**EGK_09609 – Desmosomal glycoprotein 1 in Macaca mulatta [G7NKJ4]**

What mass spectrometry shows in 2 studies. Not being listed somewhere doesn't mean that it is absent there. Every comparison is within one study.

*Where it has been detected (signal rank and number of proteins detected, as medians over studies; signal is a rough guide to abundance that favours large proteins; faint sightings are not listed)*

skin of back  no. 470 of 5300 (1 study)
aqueous humor  no. 120 of 170 (1 study)

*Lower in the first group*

rejection ongoing vs surviving non-rejected graft [aqueous humor of rhesus macaques with porcine corneal xenografts]: 1.9× (n=5)